Chaetomium thermophilum CTHT_0031570 (Eukaryotic translation initiation factor 3 subunit H) [G0S4M8]

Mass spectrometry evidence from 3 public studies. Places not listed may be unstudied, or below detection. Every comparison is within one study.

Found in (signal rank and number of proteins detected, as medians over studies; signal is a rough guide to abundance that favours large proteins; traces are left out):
  cultured cells  #270 of 5000 (1 study)
  mycelium  #900 of 3700 (1 study)

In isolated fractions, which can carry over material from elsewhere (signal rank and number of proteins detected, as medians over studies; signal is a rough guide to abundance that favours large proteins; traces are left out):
  cultured cells, high-molecular-weight SEC fractions  #230 of 3000 (1 study)